## Small molecules in sham-operated mouse kidney three weeks after surgery (positive-ion LC-MS)

Adult male C57BL/6 mice underwent sham surgery as controls for a model in which the right renal pedicle is clamped for 45 minutes and then reperfused, a model of acute kidney injury progressing to chronic kidney disease. Kidney tissue was collected 21 days later and extracted in cold methanol for untargeted reversed-phase LC-MS in positive ion mode.

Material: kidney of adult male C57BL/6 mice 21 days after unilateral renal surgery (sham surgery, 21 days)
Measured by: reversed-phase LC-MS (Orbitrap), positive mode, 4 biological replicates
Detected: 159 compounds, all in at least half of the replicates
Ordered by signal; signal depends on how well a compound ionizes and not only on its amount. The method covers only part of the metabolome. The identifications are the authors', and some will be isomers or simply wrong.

Betaine
Leucine
Hypoxanthine
Nicotinamide
GABA
Valine
Pyrroline hydroxycarboxylic acid
Glutamic acid
Isoleucine
Oleic acid
Methionine
Lysine
Creatine
Ergothioneine
Arginine
Glutamine
Carnitine
Aspartic acid
Piperidine
Pyrrole-2-carboxylic acid
Hydrogen phosphate
Taurine
Phenol
Adenosine
Inosine
Xanthine
Isovaleric acid
2-Oxoglutaric acid
Uracil
Cystine
Ornithine
Histidine
Ketoleucine
1-Aminocyclopropanecarboxylic acid
Asparagine
Quinolinic acid
Hydroquinone
Sphingosine
2-Oxoglutaramic acid
Adenine
Aminoadipic acid
5-Hydroxylysine
Glycerophosphocholine
2-Oxobutanoic acid
2-Hydroxybutyric acid
Dihydroorotic acid
Porphobilinogen
Argininosuccinic acid
Fructose
Mannitol
CMP
1-Methylhistidine
Dihydrouracil
Erythritol
1-Pyrroline-4-hydroxy-2-carboxylate
N-Acetylornithine
13-Hydroperoxylinoleic acid
Pyroglutamic acid
5-Phosphonooxy-lysine
Norepinephrine
Glutamic gamma-semialdehyde
Lumichrome
cis-3-Hydroxyproline
Lauric acid
Agmatine
Thymine
Fucose
Proline
N6-Acetyllysine
2-Amino-4-oxopentanoic acid
Lithocholic acid
Hydroxypyruvic acid
5,6-Dihydrothymine
Pimelic acid
5-Amino-2-oxopentanoic acid
9-HpODE
Thiamine
Cysteine
Isocitric acid
AMP
UMP
Spermidine
3-Methylindole
Phenylacetylglycine
1-Pyrroline-5-carboxylic acid
Isonicotinic acid
N-Carbamoylputrescine
Methionine sulfoxide
1-Pyrroline-2-carboxylic acid
cis-4-Hydroxy-D-proline
Se-Methylselenocysteine
Glucuronic acid
Ascorbic acid
Uridine
5-Aminolevulinic acid
Pipecolic acid
Cytosine
Hypotaurine
Maleic acid
Salicylic acid
Sorbitol
7,8-Diaminononanoic acid
gamma-Glutamyl-2-aminobutyric acid
Palmitic acid
Indoleacetaldehyde
gamma-Glutamylalanine
4-Acetamidobutanoic acid
Indole-3-acetonitrile
2-Hydroxy-3-oxoadipic acid
ADP
4-Guanidinobutanal
Saccharopine
GMP
Tyramine
Glucose 1-phosphate
Erucic acid
2,4-Diaminobutyric acid
Alanine
Arabinose
beta-Alanine
Vanillylmandelic acid
Diacetyl
2-Methylbutyric acid
Indole
beta-Alanylarginine
Indoleglycerol phosphate
Stearidonic acid
Deoxyuridine
Creatinine
2-Aminobutyric acid
Stearic acid
Phosphohydroxypyruvic acid
Xylose
Choline
Tyrosol
UDP-N-acetylmannosamine
Homophenylalanine
Carnosine
N-Acetylphenylalanine
IMP
Kynurenine
12-KETE
Putrescine
3-Carbamoyl-2-phenylpropionaldehyde
Prostaglandin I2
Tryptophanol
1-Methylnicotinamide
Nicotinuric acid
gamma-Linolenic acid
N-Acetylglutamic acid
Phenylalanine
Prostaglandin F2alpha
4-Pyridoxic acid
Docosahexaenoic acid
N-Formylanthranilic acid
Deoxyadenosine
12-Keto-leukotriene B4
Prostaglandin G2
9-OxoODE

Betaine, an organic osmolyte that renal cells accumulate to cope with high medullary salt and urea, ranks first, followed by branched-chain amino acids, hypoxanthine, nicotinamide and GABA. Creatine, carnitine, taurine and ergothioneine, which kidney tubules take up or handle actively, also rank high. Annotations come from untargeted spectral matching, so some names are tentative.